# Lymphocyte transmembrane adapter 1 (Lax1) in Mus musculus

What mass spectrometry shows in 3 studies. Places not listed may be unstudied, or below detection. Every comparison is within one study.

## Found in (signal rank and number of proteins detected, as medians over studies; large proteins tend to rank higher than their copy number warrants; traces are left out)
- cytotoxic T cells	rank 4300 of 6600 (1 study)

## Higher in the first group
- Myc knockout vs control [splenic follicular B cells from mice, sorted and activated in culture with anti-IgM and IL-4 for 24 h]: 2x (n=3)

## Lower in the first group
- LPS + IL-4 stimulation vs naive [primary B cells from mouse lymph nodes, activated in culture]: 3x (n=3)
- activated vs naive [primary B cells from mouse lymph nodes]: 8.3x (n=3)
- LPS and IL-4 (24 h) vs naive [CD19+ B cells sorted from lymph nodes of adult C57BL/6 mice]: 3.3x (n=3)
- anti-CD40 + IL-4 (40 h) vs naive [B cells purified from lymph nodes of adult C57BL/6 mice]: 2.4x (n=3)
- anti-IgM + anti-CD40 (40 h) vs naive [B cells purified from lymph nodes of adult C57BL/6 mice]: 1.6x (n=3)
- anti-IgM + IL-4 (40 h) vs naive [B cells purified from lymph nodes of adult C57BL/6 mice]: 2x (n=3)
- CD3/CD28 stimulation for 48 h vs not stimulated, Foxk1 knockout [CD8+ T cells from wild-type mice]: 2.6x (n=4)